**PF3D7_1248900, 26S protease regulatory subunit 8, putative, Plasmodium falciparum**

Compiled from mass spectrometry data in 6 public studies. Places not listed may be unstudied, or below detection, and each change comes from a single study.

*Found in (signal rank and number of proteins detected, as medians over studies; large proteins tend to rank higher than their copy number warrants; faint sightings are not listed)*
  cultured cells (Plasmodium falciparum with Homo sapiens): #130 of 2500 (1 study)
  cultured cells: #220 of 3800 (2 studies, 120 to 330)
  asexual blood stage (Plasmodium falciparum with Homo sapiens): #330 of 5900 (1 study)
  gametocytes: #580 of 4300 (1 study)
  stage V gametocytes: #460 of 2300 (1 study)

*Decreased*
  GID2 knockout vs wild type — Plasmodium falciparum parasites in cultured human red blood cells, whole cell lysate — 2-fold (n=5)

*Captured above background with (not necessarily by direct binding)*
  PfSAMS-GFP-BirA pull-down vs wild-type NF54 control pull-down — streptavidin pull-downs from schizont-stage Plasmodium falciparum NF54 parasites cultured in human erythrocytes — 3.8-fold (n=3)